Whole-cell proteome of Trypanosoma brucei carrying uninduced TbCul-A RNAi (rows 1–221 of 3549)

These are cultured Trypanosoma brucei cells that carry a tetracycline-inducible RNAi construct against the cullin TbCul-A, the trypanosome counterpart of Cullin-1. Here the RNAi was not induced, so the cells represent the control state. Cullins are scaffolds of cullin-RING E3 ubiquitin ligases, which tag client proteins for proteasomal degradation. Cells were grown in SILAC medium, lysed in sample buffer and fractionated by SDS-PAGE before LC-MS/MS.

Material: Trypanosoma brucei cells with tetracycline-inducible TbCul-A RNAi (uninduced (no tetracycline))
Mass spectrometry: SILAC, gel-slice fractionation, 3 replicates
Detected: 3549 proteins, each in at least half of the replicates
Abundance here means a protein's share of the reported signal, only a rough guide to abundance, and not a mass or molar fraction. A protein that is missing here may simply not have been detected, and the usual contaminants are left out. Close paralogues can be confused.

Tb927.1.2330, beta tubulin	4.8%
Tb927.1.2340, alpha tubulin	4.6%
Tb927.11.11330, heat shock protein 70	2.8%
Tb927.10.2110, elongation factor 1-alpha (TEF1)	2.7%
Tb927.10.5620, fructose-bisphosphate aldolase, glycosomal (ALD)	2.6%
Tb927.10.10960, heat shock protein, putative	2.6%
Tb927.6.4300, glyceraldehyde 3-phosphate dehydrogenase, glycosomal (GAPDH)	2.2%
Tb927.10.4570, elongation factor 2	1.8%
Tb927.3.4330, 73 kDa paraflagellar rod protein,PFR1 (PFR1)	1.6%
Tb927.3.3270, ATP-dependent phosphofructokinase (TbPFK)	1.5%
Tb927.9.12630, glycerol kinase, glycosomal (glk1)	1.4%
Tb927.11.7510, glucose-regulated protein 78, putative,luminal binding protein 1 (BiP), putative	1.3%
Tb927.10.6510, chaperonin HSP60, mitochondrial precursor (HSP60)	1.3%
Tb927.8.5010, 69 kDa paraflagellar rod protein,PFR2 (PFR2)	1.3%
Tb927.10.2890, enolase	1.2%
Tb927.10.2020, hexokinase (HK2)	1.2%
Tb927.10.6050, clathrin heavy chain (CHC)	0.99%
Tb927.10.14140, pyruvate kinase 1 (PYK1)	0.98%
Tb927.10.14890, C-terminal motor kinesin, putative (TBKIFC1)	0.85%
Tb927.8.3530, glycerol-3-phosphate dehydrogenase	0.83%
Tb927.6.3800, heat shock 70 kDa protein, mitochondrial precursor, putative	0.8%
Tb927.10.8230, protein disulfide isomerase,bloodstream- specific protein 2 precursor	0.65%
Tb927.9.6290, arginine kinase (AK)	0.54%
Tb927.10.10590, histone H2B, putative	0.53%
Tb927.10.12710, heat shock protein 110, putative	0.49%
Tb927.11.880, cyclophilin a,cyclophilin type peptidyl-prolyl cis-trans isomerase (CYPA)	0.47%
Tb927.1.700, phosphoglycerate kinase (PGKC)	0.46%
Tb927.5.4260, histone H4, putative	0.46%
Tb927.10.10280, microtubule-associated protein, putative	0.46%
Tb927.11.2610, hypothetical protein, conserved	0.43%
Tb927.11.13500	0.41%
Tb927.9.10770	0.4%
Tb927.9.2470, nucleolar protein (NOP86)	0.4%
Tb927.1.3830, glucose-6-phosphate isomerase, glycosomal (PGI)	0.39%
Tb927.10.8940, hypothetical protein, conserved	0.39%
Tb927.11.5520, triosephosphate isomerase (TIM)	0.36%
Tb927.10.11720, hypothetical protein, conserved	0.36%
Tb927.11.17000, leucine-rich repeat protein (LRRP), putative	0.35%
Tb927.11.3650, adenylosuccinate synthetase, putative	0.35%
Tb927.8.8330, calpain, putative,cysteine peptidase, putative	0.34%
Tb927.11.9590, S-adenosylhomocysteine hydrolase, putative	0.34%
Tb927.7.2940, histone H2A, putative	0.33%
Tb927.11.16130, nucleoside diphosphate kinase (NDPK)	0.32%
Tb927.4.1300, amidinotransferase, putative	0.31%
Tb927.10.5810, hypothetical protein, conserved	0.3%
Tb927.8.7410, calreticulin, putative	0.29%
Tb927.5.2940, stress-induced protein sti1, putative	0.28%
Tb927.11.2650, heat shock protein 84, putative	0.28%
Tb927.8.1870, Golgi/lysosome glycoprotein 1 (tGLP1)	0.26%
Tb927.9.12650, ubiquitin-activating enzyme E1, putative (UBA2)	0.26%
Tb927.3.3780, tryparedoxin	0.26%
Tb927.9.5840, unspecified product (TRYP1)	0.26%
Tb927.9.11580, Gim5A protein,glycosomal membrane protein (gim5A)	0.26%
Tb927.9.4210, fatty acyl CoA synthetase 3 (ACS3)	0.25%
Tb927.5.1210, short-chain dehydrogenase, putative	0.24%
Tb927.2.5980, ATP-dependent Clp protease subunit, heat shock protein 104 (HSP104), putative,atp-dependent chaperone (HSP104)	0.24%
Tb927.10.3260, Long-chain-fatty-acid--CoA ligase 5 (EC 6.2.1.3) (Long-chain acyl-CoA synthetase 5) (LACS 5), putative	0.24%
Tb927.11.3600, 40S ribosomal protein S4, putative	0.24%
Tb927.4.3590, translation elongation factor 1-beta, putative	0.24%
Tb927.9.4680, ATP-dependent DEAD box helicase, putative	0.24%
Tb927.11.11370, receptor for activated C kinase 1 (RACK1)	0.24%
Tb927.10.3990	0.23%
Tb927.11.3250, dynein heavy chain, putative	0.23%
Tb927.10.11300, paraflagellar rod component, putative (PFC16)	0.23%
Tb927.2.3080, fatty acid desaturase, putative,oleate desaturase, putative	0.23%
Tb927.5.1810, lysosomal/endosomal membrane protein p67 (p67)	0.22%
Tb927.1.2550, histone H3, putative	0.22%
Tb927.3.3580, lipophosphoglycan biosynthetic protein, putative (LPG3)	0.21%
Tb927.10.9570, paraflagellar rod component, putative (PFC14)	0.21%
Tb927.7.2650, hypothetical protein, conserved	0.21%
Tb927.9.8880, actin A	0.21%
Tb927.11.13190, elongation factor 1 gamma, putative	0.21%
Tb927.10.16120, inosine-5-monophosphate dehydrogenase,IMP dehydrogenase	0.2%
Tb927.10.5770, valosin-containing protein homolog,Transitional endoplasmic reticulum ATPase, putative (VCP)	0.2%
Tb927.3.3450, ADP-ribosylation factor-like protein 3A, putative	0.2%
Tb927.8.6660, paraflagellar rod component, putative (PFC1)	0.2%
Tb11.v5.0537, polyubiquitin, putative	0.2%
Tb927.7.3550, hypothetical protein, conserved	0.2%
Tb927.10.7930, 2,3-bisphosphoglycerate-independent phosphoglycerate mutase (PGAM)	0.19%
Tb927.3.4720, dynamin, putative,vacuolar sortin protein 1, putative	0.19%
Tb927.3.930, dynein heavy chain, putative	0.19%
Tb927.3.5050, 60S ribosomal protein L4	0.19%
Tb927.8.1990, peroxidoxin (TRYP2)	0.18%
Tb927.5.1090, threonyl-tRNA synthetase, putative	0.18%
Tb927.11.7380, glycerol-3-phosphate dehydrogenase (FAD-dependent), mitochondrial	0.18%
Tb927.11.3570, aminopeptidase, putative,metallo-peptidase, Clan MA(E) Family M1	0.17%
Tb927.3.4070, hypothetical protein, conserved	0.17%
Tb927.5.3400, calcium-translocating P-type ATPase,calcium pump	0.17%
Tb927.10.1060, T-complex protein 1, delta subunit, putative (TCP-1-delta)	0.16%
Tb927.9.6070, 40S ribosomal protein S3, putative (RPS3)	0.16%
Tb927.10.3940, 40S ribosomal protein S3A, putative	0.16%
Tb927.3.2960, inosine-adenosine-guanosine-nucleosidehydrolase,IAG-nucleoside hydrolase (IAGNH)	0.16%
Tb927.10.16100, FK506-binding protein (FKBP)-type peptidyl-prolyl isomerase, putative	0.16%
Tb927.10.14710, 40S ribosomal protein S2, putative (RPS2)	0.16%
Tb927.9.13740, ADP-ribosylation factor, putative	0.15%
Tb927.3.3560, hypothetical protein, conserved	0.15%
Tb11.v5.0713, retrotransposon hot spot (RHS) protein, putative	0.15%
Tb927.8.4430, uridine phosphorylase	0.15%
Tb927.4.1800, ribosomal protein L3, mitochondrial, putative	0.15%
Tb927.8.3150, T-complex protein 1, gamma subunit, putative (TCP-1-gamma)	0.15%
Tb927.8.1550, paraflagellar rod component, putative (PFC3)	0.15%
Tb927.10.5340, 40S ribosomal protein S18, putative (RPS18)	0.15%
Tb927.11.6870, 14-3-3 protein	0.15%
Tb927.9.15150, unspecified product	0.15%
Tb927.10.3210, delta-1-pyrroline-5-carboxylate dehydrogenase, putative	0.15%
Tb927.10.15760, hypothetical protein, conserved	0.14%
Tb927.4.2080, C2 domain containing protein (CC2D)	0.14%
Tb927.6.4140, paraflagellar rod component, putative (PFC4)	0.14%
Tb927.7.710, heat shock 70 kDa protein, putative (HSP70)	0.14%
Tb927.9.3990, ribosomal protein S7, putative	0.14%
Tb927.5.900, oligosaccharyl transferase subunit, putative	0.14%
Tb927.3.1010, hypothetical protein, conserved	0.14%
Tb927.4.1080, V-type ATPase, A subunit, putative	0.14%
Tb927.10.6880, glyceraldehyde 3-phosphate dehydrogenase, cytosolic (GAP)	0.14%
Tb927.11.14250, T-complex protein 1, epsilon subunit, putative (TCP-1-epsilon)	0.14%
Tb927.11.10910, 40S ribosomal protein SA, putative	0.13%
Tb927.3.2600, ATP-dependent DEAD/H RNA helicase, putative	0.13%
Tb927.11.4700, prostaglandin f synthase	0.13%
Tb927.4.2040, ALBA-Domain Protein (ALBA3)	0.13%
Tb927.7.1340, 10 kDa heat shock protein, putative (HSP10)	0.13%
Tb927.3.1120, GTP-binding nuclear protein rtb2, putative (rtb2)	0.13%
Tb927.11.2060, 60S acidic ribosomal subunit protein, putative	0.13%
Tb927.11.14020, RNA-binding protein (NRBD2)	0.13%
TB927.1.4310, Flagellar attachment zone protein 1 conserved domain-containing protein	0.13%
Tb927.2.100, retrotransposon hot spot protein 1 (RHS1), putative	0.13%
Tb927.11.1090, calpain-like protein, putative,cytoskeleton assocociated protein, putative	0.13%
Tb10.v4.0052, microtubule-associated protein 2,chrX additional, unordered contigs	0.13%
Tb927.11.1430, hypothetical protein, conserved	0.13%
Tb927.11.9530, 14-3-3-I protein	0.12%
Tb927.8.6390, lysophospholipase, putative,alpha/beta hydrolase, putative (TbLysoPLA)	0.12%
Tb927.10.8020, prolyl oligopeptidase, putative,serine peptidase clan SC, family S9A, putative (POP)	0.12%
Tb927.8.1110, 40S ribosomal protein S9, putative	0.12%
Tb927.10.12820, hypothetical protein, conserved	0.12%
Tb927.10.2440, metacaspase MCA4,cysteine peptidase, Clan CD, family C13, putative (MCA4)	0.12%
Tb927.10.1100, 60S ribosomal protein L9, putative	0.12%
Tb927.7.4500, hypothetical protein, conserved	0.12%
Tb927.11.8970, ribose 5-phosphate isomerase, putative	0.12%
Tb927.8.5460, flagellar calcium-binding protein,44 kDa calflagin,44 kDa calcimedin (Tb-44)	0.12%
Tb927.11.1900, T-complex protein 1, beta subunit, putative	0.12%
Tb927.6.4480, valyl-tRNA synthetase, putative (ValRS)	0.12%
Tb927.2.340, retrotransposon hot spot protein 4 (RHS4), putative	0.12%
Tb927.7.4520, hypothetical protein, conserved	0.12%
Tb927.7.1730, 60S ribosomal protein L7, putative	0.12%
Tb927.8.890, small GTP-binding protein Rab1, putative	0.11%
Tb927.10.10850, argonaute-like protein (AGO1)	0.11%
Tb927.8.1340, 60S ribosomal protein L7a, putative	0.11%
Tb927.10.7090, alternative oxidase (AOX)	0.11%
Tb927.10.12510, P-type H -ATPase, putative	0.11%
Tb927.11.13050, calmodulin	0.11%
Tb11.0560, intraflagellar transport protein IFT172, putative (IFT172)	0.11%
Tb927.9.9860, hypothetical protein, conserved	0.11%
Tb927.9.10230, hypothetical protein, conserved	0.11%
Tb927.4.2740, hypothetical protein, conserved	0.11%
Tb927.11.11250, cytosolic malate dehydrogenase (cMDH)	0.11%
Tb927.11.2430, Cytoplasmic dynein 2 heavy chain (DYNC2H1), putative,Cytoplasmic dynein 2 heavy chain (DYNC2H2), putative (DHC1b)	0.11%
Tb927.2.4210, glycosomal phosphoenolpyruvate carboxykinase (PEPCK)	0.11%
Tb927.9.8420, 60S ribosomal protein L10, putative,QM-like protein	0.11%
Tb927.9.11410, unspecified product	0.11%
Tb927.11.9710, 60S ribosomal protein L10a, putative (RPL10A)	0.1%
Tb927.10.540, ATP-dependent DEAD/H RNA helicase, putative,DEAD box RNA helicase, putative	0.1%
Tb927.7.5180, 60S ribosomal protein L23a, putative	0.1%
Tb927.5.1110, 60S ribosomal protein L2, putative,60S ribosomal protein L8, putative	0.1%
Tb927.8.2070, hypothetical protein, conserved	0.1%
Tb927.10.1510	0.1%
Tb927.10.11390, 60S ribosomal protein L6, putative	0.1%
Tb927.10.8190, T-complex protein 1, theta subunit, putative,CCT-theta, putative (TCP-1-theta)	0.1%
Tb927.7.1050, 40S ribosomal protein S16, putative	0.1%
Tb927.11.11980, microtubule-associated protein,corset-associated protein 15 (CAP15)	0.1%
Tb927.11.14190, hypothetical protein, conserved	0.1%
Tb927.10.560, 40S ribosomal proteins S11, putative	0.1%
FAZ1, Flagellar attachment zone protein 1	0.1%
Tb927.4.560, Cytoplasmic dynein 2 heavy chain (DYNC2H1), putative	0.099%
Tb927.11.11520, glycosomal membrane protein (PEX11)	0.098%
Tb927.8.2640, ubiquitin-activating enzyme E1, putative (UBA1)	0.098%
Tb927.11.6300, 40S ribosomal protein S5, putative	0.098%
TB927.1.3950, alanine aminotransferase (ALAT)	0.097%
Tb927.2.380, retrotransposon hot spot protein 2 (RHS2), putative	0.097%
Tb927.11.6590, aminopeptidase, putative,metallo-peptidase, Clan MF, Family M17	0.097%
Tb927.9.11270, T-complex protein 1, eta subunit, putative,t- complex protein 1 (eta subunit), putative (TCP-1-eta)	0.096%
Tb927.7.1300, protein disulfide isomerase, putative	0.095%
Tb927.6.2790, L-threonine 3-dehydrogenase, putative	0.095%
Tb927.8.6110, hypothetical protein, conserved	0.094%
Tb927.11.3240, T-complex protein 1, zeta subunit, putative (TCP-1-zeta)	0.093%
Tb927.11.14130, ribosomal protein L18, putative	0.092%
Tb927.2.4590, branched-chain amino acid aminotransferase, putative	0.092%
Tb927.9.5900, glutamate dehydrogenase (GDH)	0.092%
Tb927.10.12890, bifunctional aminoacyl-tRNA synthetase, putative	0.091%
Tb927.9.5100, cAMP-specific phosphodiesterase (PDEB2)	0.091%
Tb927.5.630, acidic phosphatase, putative	0.091%
Tb927.10.8430, 40S ribosomal protein S12, putative	0.091%
Tb927.11.16760, T-complex protein 1, alpha subunit, putative (TCP-1-alpha)	0.09%
Tb927.11.4610, protein kinase A regulatory subunit (PKA-R)	0.09%
Tb927.10.13790, hypothetical protein, conserved	0.089%
Tb927.2.2520, voltage-dependent anion-selective channel	0.089%
Tb927.10.13630, glucosidase, putative	0.088%
Tb927.4.2450, thioredoxin, putative	0.088%
Tb927.5.360, 75 kDa invariant surface glycoprotein (ISG75)	0.087%
Tb927.9.13380, phosphoinositide-binding protein, putative	0.087%
Tb927.11.11830, 40S ribosomal protein S17, putative	0.087%
Tb927.6.5070, hypothetical protein, conserved	0.087%
Tb927.11.6140, 40S ribosomal protein S15A, putative	0.086%
Tb927.11.3730, leucyl-tRNA synthetase, putative (LeuRS)	0.086%
Tb927.11.15900, 60S ribosomal protein L27, putative	0.085%
Tb927.5.1610, 60S ribosomal protein L13a, putative	0.085%
Tb927.10.2640, intraflagellar transport protein IFT81, putative	0.085%
Tb11.1380, Uncharacterized protein	0.085%
Tb927.10.8440, glucose transporter 1B (THT1-)	0.084%
Tb927.5.2570, translation initiation factor, putative (EIF3B)	0.084%
Tb927.5.1000, ubiquitin-conjugating enzyme E2, putative,ubiquitin carrier protein, putative,ubiquitin-protein ligase, putative	0.084%
Tb927.2.4370, trypanothione synthetase (TRYS)	0.084%
Tb927.8.1600, lysyl-tRNA synthetase, putative	0.083%
Tb927.10.3660, aspartate aminotransferase	0.083%
Tb927.10.7340, 40S ribosomal protein S24E, putative	0.083%
Tb927.4.2070, antigenic protein, putative	0.082%
Tb927.11.15370, hypothetical protein, conserved (TbKap123)	0.082%
Tb927.10.190, 40S ribosomal protein S6, putative	0.082%
Tb927.11.900, isocitrate dehydrogenase, putative (IDH)	0.081%
Tb927.11.11680, 2-oxoglutarate dehydrogenase E2 component, putative	0.08%
Tb927.10.2010, hexokinase (HK1)	0.08%
Tb927.7.6090, hypothetical protein, conserved	0.08%
Tb927.10.4120, 60S ribosomal protein L30 (RPL30)	0.08%

Tubulins, heat shock protein 70 and elongation factor 1-alpha lead the list, followed by many glycolytic enzymes, several of them glycosomal (aldolase, GAPDH, phosphofructokinase, hexokinase, glycerol kinase, pyruvate kinase). This heavy glycolytic profile reflects the glycosome-based energy metabolism typical of trypanosomes. The paraflagellar rod proteins PFR1 and PFR2, structural components of the trypanosome flagellum, are also among the most abundant.